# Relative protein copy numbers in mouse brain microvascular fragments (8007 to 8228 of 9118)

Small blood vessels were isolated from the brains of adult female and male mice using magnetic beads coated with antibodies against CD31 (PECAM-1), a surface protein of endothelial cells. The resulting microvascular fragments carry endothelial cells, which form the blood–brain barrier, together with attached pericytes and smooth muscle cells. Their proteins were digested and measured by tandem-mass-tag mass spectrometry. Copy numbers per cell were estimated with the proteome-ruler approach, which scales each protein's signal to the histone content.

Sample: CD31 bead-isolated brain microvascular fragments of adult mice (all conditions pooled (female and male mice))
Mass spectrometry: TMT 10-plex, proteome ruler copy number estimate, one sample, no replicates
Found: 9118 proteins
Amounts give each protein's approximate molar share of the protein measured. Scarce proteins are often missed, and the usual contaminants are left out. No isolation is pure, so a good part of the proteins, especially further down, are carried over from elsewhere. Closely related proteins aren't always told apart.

| rank | gene name | protein | amount (ppm) |
| --- | --- | --- | --- |
| 8007 | Mgat4b | Alpha-1,3-mannosyl-glycoprotein 4-beta-N-acetylglucosaminyltransferase B | 1 |
| 8008 | Ccnc | cyclin C | 1 |
| 8009 | Ston2 | Stonin-2 | 1 |
| 8010 | Trip4 | Activating signal cointegrator 1 | 1 |
| 8011 | Fgd3 | FYVE, RhoGEF and PH domain containing 3 | 1 |
| 8012 | Steap2 | Metalloreductase STEAP2 | 1 |
| 8013 | Mbl2 | Mannose-binding protein C | 1 |
| 8014 | Rbm18 | RNA binding motif protein 18 | 1 |
| 8015 | Pias2 | protein inhibitor of activated STAT 2 | 1 |
| 8016 | Antxr2 | Anthrax toxin receptor 2 | 1 |
| 8017 | Cnot1 | CCR4-NOT transcription complex subunit 1 | 1 |
| 8018 | Mrc2 | C-type mannose receptor 2 | 1 |
| 8019 | Plppr4 | phospholipid phosphatase related 4 | 1 |
| 8020 | Ecm1 | extracellular matrix protein 1 | 1 |
| 8021 | Cep85 | centrosomal protein 85 | 1 |
| 8022 | Scmh1 | Polycomb protein SCMH1 | 1 |
| 8023 | Klhdc2 | Kelch domain-containing protein 2 | 1 |
| 8024 | Secisbp2l | SECIS binding protein 2-like | 1 |
| 8025 | Tbc1d25 | TBC1 domain family, member 25 | 1 |
| 8026 | Cdc42bpa | CDC42 binding protein kinase alpha | 1 |
| 8027 | Ficd | Protein adenylyltransferase FICD | 1 |
| 8028 | Hipk1 | homeodomain interacting protein kinase 1 | 1 |
| 8029 | Grin2b | glutamate receptor, ionotropic, NMDA2B (epsilon 2) | 1 |
| 8030 | Trim8 | E3 ubiquitin-protein ligase TRIM8 | 1 |
| 8031 | Cds1 | Phosphatidate cytidylyltransferase 1 | 1 |
| 8032 | Cdh10 | Cadherin-10 | 1 |
| 8033 | Flcn | Folliculin | 1 |
| 8034 | Sv2c | synaptic vesicle glycoprotein 2c | 1 |
| 8035 | Atp8a2 | Phospholipid-transporting ATPase IB | 1 |
| 8036 | Gas2l1 | GAS2-like protein 1 | 1 |
| 8037 | Cgas | Cyclic GMP-AMP synthase | 1 |
| 8038 | Polr1e | DNA-directed RNA polymerase I subunit RPA49 | 1 |
| 8039 | Bin1 | bridging integrator 1 | 1 |
| 8040 | Furin | Furin | 1 |
| 8041 | Zfp36l2 | mRNA decay activator protein ZFP36L2 | 1 |
| 8042 | Fbxl16 | F-box/LRR-repeat protein 16 | 1 |
| 8043 | Orc2 | origin recognition complex, subunit 2 | 1 |
| 8044 | Zfhx3 | zinc finger homeobox 3 | 1 |
| 8045 | Syncrip | Heterogeneous nuclear ribonucleoprotein Q | 1 |
| 8046 | Slc16a7 | Monocarboxylate transporter 2 | 1 |
| 8047 | Sgsm1 | small G protein signaling modulator 1 | 1 |
| 8048 | Asb7 | Ankyrin repeat and SOCS box protein 7 | 1 |
| 8049 | Wee1 | Wee1-like protein kinase | 1 |
| 8050 | Btbd9 | BTB (POZ) domain containing 9 | 1 |
| 8051 | Usp40 | Ubiquitin carboxyl-terminal hydrolase 40 | 1 |
| 8052 | Dmgdh | Dimethylglycine dehydrogenase, mitochondrial | 1 |
| 8053 | Il2rg | Cytokine receptor common subunit gamma | 1 |
| 8054 | Orc3 | Origin recognition complex subunit 3 | 1 |
| 8055 | Bhmt | Betaine--homocysteine S-methyltransferase 1 | 1 |
| 8056 | Smg9 | Nonsense-mediated mRNA decay factor SMG9 | 1 |
| 8057 | Bbx | HMG box transcription factor BBX | 1 |
| 8058 | Grip2 | glutamate receptor interacting protein 2 | 1 |
| 8059 | Cdk20 | Cyclin-dependent kinase 20 | 0.99 |
| 8060 | Prss3b | protease, serine 3B | 0.99 |
| 8061 | Rere | Arginine-glutamic acid dipeptide repeats protein | 0.99 |
| 8062 | Irf7 | interferon regulatory factor 7 | 0.99 |
| 8063 | Banp | Protein BANP | 0.99 |
| 8064 | Ybx2 | Y box protein 2 | 0.99 |
| 8065 | Arhgap24 | Rho GTPase-activating protein 24 | 0.99 |
| 8066 | Syt3 | synaptotagmin III | 0.99 |
| 8067 | Wrap73 | WD repeat containing, antisense to Trp73 | 0.99 |
| 8068 | Aebp2 | Zinc finger protein AEBP2 | 0.98 |
| 8069 | Ogfod2 | 2-oxoglutarate and iron-dependent oxygenase domain-containing protein 2 | 0.98 |
| 8070 | Ift122 | Intraflagellar transport protein 122 homolog | 0.98 |
| 8071 | Mettl13 | eEF1A lysine and N-terminal methyltransferase | 0.98 |
| 8072 | Oas2 | 2'-5'-oligoadenylate synthase 2 | 0.98 |
| 8073 | Gan | Gigaxonin | 0.98 |
| 8074 | Camsap1 | calmodulin regulated spectrin-associated protein 1 | 0.98 |
| 8075 | Cpt1b | Carnitine O-palmitoyltransferase 1, muscle isoform | 0.98 |
| 8076 | Fem1aa | Protein fem-1 homolog A-A | 0.98 |
| 8077 | Alg3 | Dol-P-Man:Man(5)GlcNAc(2)-PP-Dol alpha-1,3-mannosyltransferase | 0.98 |
| 8078 | Bpnt1 | 3'(2'), 5'-bisphosphate nucleotidase 1 | 0.97 |
| 8079 | Mpc2 | Mitochondrial pyruvate carrier 2 | 0.97 |
| 8080 | 1700017B05Rik | Uncharacterized protein C15orf39 homolog | 0.97 |
| 8081 | Zbed6 | Zinc finger BED domain-containing protein 6 | 0.97 |
| 8082 | Mef2a | Myocyte-specific enhancer factor 2A | 0.97 |
| 8083 | Suv39h1 | Histone-lysine N-methyltransferase SUV39H1 | 0.97 |
| 8084 | Pomk | Protein O-mannose kinase | 0.97 |
| 8085 | Usp54 | Ubiquitin carboxyl-terminal hydrolase 54 | 0.97 |
| 8086 | Ifi203 | interferon activated gene 203 | 0.97 |
| 8087 | Mcf2l | mcf.2 transforming sequence-like | 0.96 |
| 8088 | Pyroxd1 | Pyridine nucleotide-disulfide oxidoreductase domain-containing protein 1 | 0.96 |
| 8089 | Tusc1 | Tumor suppressor candidate gene 1 protein homolog | 0.96 |
| 8090 | Snx19 | Sorting nexin-19 | 0.96 |
| 8091 | Urb2 | URB2 ribosome biogenesis 2 homolog (S. cerevisiae) | 0.96 |
| 8092 | Hps3 | BLOC-2 complex member HPS3 | 0.96 |
| 8093 | Pola2 | polymerase (DNA directed), alpha 2 | 0.95 |
| 8094 | Eurl | Protein EURL homolog | 0.94 |
| 8095 | Dpf3 | Zinc finger protein DPF3 | 0.94 |
| 8096 | Epn3 | Epsin-3 | 0.94 |
| 8097 | Plekhg2 | pleckstrin homology domain containing, family G (with RhoGef domain) member 2 | 0.93 |
| 8098 | Kdm4b | lysine (K)-specific demethylase 4B | 0.93 |
| 8099 | Fbxw2 | F-box and WD-40 domain protein 2 | 0.93 |
| 8100 | Zfyve26 | Zinc finger FYVE domain-containing protein 26 | 0.93 |
| 8101 | P3h2 | Prolyl 3-hydroxylase 2 | 0.93 |
| 8102 | Jund | Transcription factor JunD | 0.93 |
| 8103 | Helz | Probable helicase with zinc finger domain | 0.93 |
| 8104 | Taok2 | Serine/threonine-protein kinase TAO2 | 0.92 |
| 8105 | Vps37c | Vacuolar protein sorting-associated protein 37C | 0.92 |
| 8106 | Chgb | Secretogranin-1 | 0.92 |
| 8107 | Smpd3 | Sphingomyelin phosphodiesterase 3 | 0.92 |
| 8108 | Trit1 | tRNA dimethylallyltransferase | 0.92 |
| 8109 | Tead4 | Transcriptional enhancer factor TEF-3 | 0.92 |
| 8110 | Phlpp1 | PH domain leucine-rich repeat-containing protein phosphatase 1 | 0.92 |
| 8111 | Dusp12 | Dual specificity protein phosphatase 12 | 0.92 |
| 8112 | Tmem94 | Transmembrane protein 94 | 0.92 |
| 8113 | Tbc1d30 | TBC1 domain family member 30 | 0.91 |
| 8114 | Pik3r2 | Phosphatidylinositol 3-kinase regulatory subunit beta | 0.91 |
| 8115 | Clk2 | CDC-like kinase 2 | 0.91 |
| 8116 | Abcc10 | ATP-binding cassette sub-family C member 10 | 0.91 |
| 8117 | Osbpl6 | Oxysterol-binding protein-related protein 6 | 0.91 |
| 8118 | Slc25a11 | solute carrier family 25 (mitochondrial carrier oxoglutarate carrier), member 11 | 0.91 |
| 8119 | Cic | Protein capicua homolog | 0.91 |
| 8120 | Endov | endonuclease V | 0.9 |
| 8121 | Kcnj8 | ATP-sensitive inward rectifier potassium channel 8 | 0.9 |
| 8122 | Sufu | Suppressor of fused homolog | 0.9 |
| 8123 | Haao | 3-hydroxyanthranilate 3,4-dioxygenase | 0.9 |
| 8124 | Cep95 | centrosomal protein 95 | 0.9 |
| 8125 | Apoh | apolipoprotein H | 0.9 |
| 8126 | Aox1 | aldehyde oxidase 1 | 0.9 |
| 8127 | Usp36 | ubiquitin specific peptidase 36 | 0.9 |
| 8128 | Zfp84 | zinc finger protein 84 | 0.9 |
| 8129 | Map3k6 | mitogen-activated protein kinase kinase kinase 6 | 0.89 |
| 8130 | Myo9a | Unconventional myosin-IXa | 0.89 |
| 8131 | Galnt12 | Polypeptide N-acetylgalactosaminyltransferase 12 | 0.89 |
| 8132 | Dync2i2 | Cytoplasmic dynein 2 intermediate chain 2 | 0.89 |
| 8133 | Lag3 | Lymphocyte activation gene 3 protein | 0.89 |
| 8134 | Klhl22 | Kelch-like protein 22 | 0.89 |
| 8135 | Sugp2 | SURP and G-patch domain-containing protein 2 | 0.89 |
| 8136 | Prdm10 | PR domain containing 10 | 0.89 |
| 8137 | Nhsl1 | NHS-like protein 1 | 0.89 |
| 8138 | Mpp3 | membrane protein, palmitoylated 3 (MAGUK p55 subfamily member 3) | 0.89 |
| 8139 | Hivep2 | Transcription factor HIVEP2 | 0.89 |
| 8140 | Slco2a1 | Solute carrier organic anion transporter family member 2A1 | 0.89 |
| 8141 | Fam193a | family with sequence homology 193, member A | 0.88 |
| 8142 | Rwdd2b | RWD domain-containing protein 2B | 0.88 |
| 8143 | Actmap | Actin maturation protease | 0.88 |
| 8144 | Fbxo42 | F-box only protein 42 | 0.88 |
| 8145 | Cep162 | Centrosomal protein of 162 kDa | 0.88 |
| 8146 | Tada2b | transcriptional adaptor 2B | 0.88 |
| 8147 | Unc13a | Protein unc-13 homolog A | 0.88 |
| 8148 | Snx11 | Sorting nexin-11 | 0.88 |
| 8149 | Dlgap3 | DLG associated protein 3 | 0.88 |
| 8150 | Cep89 | centrosomal protein 89 | 0.88 |
| 8151 | Glb1l | Beta-galactosidase-1-like protein | 0.87 |
| 8152 | Mon2 | MON2 homolog, regulator of endosome to Golgi trafficking | 0.87 |
| 8153 | Kcna4 | Potassium voltage-gated channel subfamily A member 4 | 0.87 |
| 8154 | Ubn2 | Ubinuclein-2 | 0.87 |
| 8155 | Znf318 | Zinc finger protein 318 | 0.87 |
| 8156 | Ache | Acetylcholinesterase | 0.87 |
| 8157 | Dennd4c | DENN domain-containing protein 4C | 0.87 |
| 8158 | Igha | immunoglobulin heavy constant alpha | 0.87 |
| 8159 | Wdr19 | WD repeat-containing protein 19 | 0.87 |
| 8160 | Mef2d | myocyte enhancer factor 2D | 0.86 |
| 8161 | Foxn3 | Forkhead box protein N3 | 0.86 |
| 8162 | Ubr2 | E3 ubiquitin-protein ligase UBR2 | 0.86 |
| 8163 | Cdh4 | Cadherin-4 | 0.86 |
| 8164 | Ehbp1 | EH domain-binding protein 1 | 0.86 |
| 8165 | Nsd2 | Histone-lysine N-methyltransferase NSD2 | 0.86 |
| 8166 | Utp20 | UTP20 small subunit processome component | 0.86 |
| 8167 | Ttc39c | tetratricopeptide repeat domain 39C | 0.86 |
| 8168 | Sesn1 | Sestrin-1 | 0.86 |
| 8169 | Phc3 | polyhomeotic 3 | 0.86 |
| 8170 | Acvr2a | Activin receptor type-2A | 0.86 |
| 8171 | Rhobtb1 | Rho-related BTB domain containing 1 | 0.86 |
| 8172 | Zfp746 | zinc finger protein 746 | 0.86 |
| 8173 | Cop1 | E3 ubiquitin-protein ligase COP1 | 0.86 |
| 8174 | Cnot6 | CCR4-NOT transcription complex subunit 6 | 0.86 |
| 8175 | Znf281 | Zinc finger protein 281 | 0.86 |
| 8176 | Sox9 | Transcription factor SOX-9 | 0.85 |
| 8177 | Mllt6 | myeloid/lymphoid or mixed-lineage leukemia | 0.85 |
| 8178 | Faap100 | Fanconi anemia core complex-associated protein 100 | 0.85 |
| 8179 | Atat1 | Alpha-tubulin N-acetyltransferase 1 | 0.85 |
| 8180 | Tepsin | TEPSIN, adaptor related protein complex 4 accessory protein | 0.85 |
| 8181 | Col28a1 | Collagen alpha-1(XXVIII) chain | 0.85 |
| 8182 | Tprn | Taperin | 0.85 |
| 8183 | St3gal2 | CMP-N-acetylneuraminate-beta-galactosamide-alpha-2,3-sialyltransferase 2 | 0.85 |
| 8184 | Eif4g3 | eukaryotic translation initiation factor 4 gamma, 3 | 0.85 |
| 8185 | Slc13a3 | solute carrier family 13 (sodium-dependent dicarboxylate transporter), member 3 | 0.84 |
| 8186 | Tbc1d31 | TBC1 domain family member 31 | 0.84 |
| 8187 | Ranbp6 | Ran-binding protein 6 | 0.84 |
| 8188 | Arhgap32 | Rho GTPase-activating protein 32 | 0.84 |
| 8189 | Prdm11 | PR domain containing 11 | 0.84 |
| 8190 | Zdhhc8 | Palmitoyltransferase ZDHHC8 | 0.84 |
| 8191 | Aggf1 | Angiogenic factor with G patch and FHA domains 1 | 0.84 |
| 8192 | Pdrg1 | p53 and DNA damage-regulated protein 1 | 0.83 |
| 8193 | Szt2 | KICSTOR complex protein SZT2 | 0.83 |
| 8194 | Cep78 | Centrosomal protein of 78 kDa | 0.83 |
| 8195 | Scaper | S phase cyclin A-associated protein in the ER | 0.83 |
| 8196 | Arhgap25 | Rho GTPase-activating protein 25 | 0.83 |
| 8197 | Usp1 | Ubiquitin carboxyl-terminal hydrolase 1 | 0.83 |
| 8198 | Crem | cAMP responsive element modulator | 0.83 |
| 8199 | Lrrk2 | Leucine-rich repeat serine/threonine-protein kinase 2 | 0.82 |
| 8200 | Kmt5c | lysine methyltransferase 5C | 0.82 |
| 8201 | Bclaf1 | Bcl-2-associated transcription factor 1 | 0.82 |
| 8202 | Hspa1a | Heat shock 70 kDa protein 1A | 0.82 |
| 8203 | Tctn2 | Tectonic-2 | 0.82 |
| 8204 | Gpr180 | Integral membrane protein GPR180 | 0.82 |
| 8205 | Agt | angiotensinogen (serpin peptidase inhibitor, clade A, member 8) | 0.82 |
| 8206 | Clk1 | Dual specificity protein kinase CLK1 | 0.82 |
| 8207 | Zcchc9 | Zinc finger CCHC domain-containing protein 9 | 0.81 |
| 8208 | Psip1 | PC4 and SFRS1 interacting protein 1 | 0.81 |
| 8209 | Dip2a | Disco-interacting protein 2 homolog A | 0.81 |
| 8210 | Sgip1 | SH3-domain GRB2-like (endophilin) interacting protein 1 | 0.81 |
| 8211 | Cmtm6 | CKLF-like MARVEL transmembrane domain-containing protein 6 | 0.81 |
| 8212 | Adnp2 | Activity-dependent neuroprotector homeobox protein 2 | 0.81 |
| 8213 | Asb8 | ankyrin repeat and SOCS box-containing 8 | 0.81 |
| 8214 | Ifit3b | interferon-induced protein with tetratricopeptide repeats 3B | 0.81 |
| 8215 | Hlx | H2.0-like homeobox protein | 0.81 |
| 8216 | Sanbr | SANT and BTB domain regulator of class switch recombination | 0.81 |
| 8217 | Zdhhc13 | zinc finger, DHHC domain containing 13 | 0.81 |
| 8218 | Ano8 | Anoctamin-8 | 0.81 |
| 8219 | Nexn | Nexilin | 0.81 |
| 8220 | Cep128 | Centrosomal protein of 128 kDa | 0.81 |
| 8221 | Sgsm3 | Small G protein signaling modulator 3 | 0.8 |
| 8222 | Angptl2 | Angiopoietin-related protein 2 | 0.8 |
| 8223 | Atm | ataxia telangiectasia mutated | 0.8 |
| 8224 | Arhgef10l | Rho guanine nucleotide exchange factor 10-like protein | 0.8 |
| 8225 | Sesn1 | sestrin 1 | 0.8 |
| 8226 | Dennd4b | DENN domain-containing protein 4B | 0.8 |
| 8227 | Ankrd13c | Ankyrin repeat domain-containing protein 13C | 0.8 |
| 8228 | Cgn | cingulin | 0.8 |